gyrA – DNA gyrase subunit A in Bacillus subtilis

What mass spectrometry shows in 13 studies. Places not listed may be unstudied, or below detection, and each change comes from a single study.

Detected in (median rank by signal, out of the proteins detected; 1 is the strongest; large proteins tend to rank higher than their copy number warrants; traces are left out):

  spores	#250 of 1500 (2 studies, 130 to 360)
  pellicle biofilm	#390 of 2500 (1 study)
  cultured cells	#360 of 1700 (8 studies, middle half 300 to 450)
  spores and germinating cells	#360 of 1500 (1 study)

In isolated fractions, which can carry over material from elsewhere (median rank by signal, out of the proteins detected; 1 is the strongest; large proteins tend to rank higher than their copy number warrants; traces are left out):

  cultured cells, culture medium	#27 of 120 (1 study)
  cultured cells, soluble fraction	#440 of 1700 (1 study)

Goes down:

  Bacillus subtilis 168 cells grown in LB; transition phase vs late exponential phase, ymcA deletion: 1.6-fold (n=4)
  Bacillus subtilis 168 cells grown in LB; transition phase vs late exponential phase, (p)ppGpp0 mutant: 1.7-fold (n=4)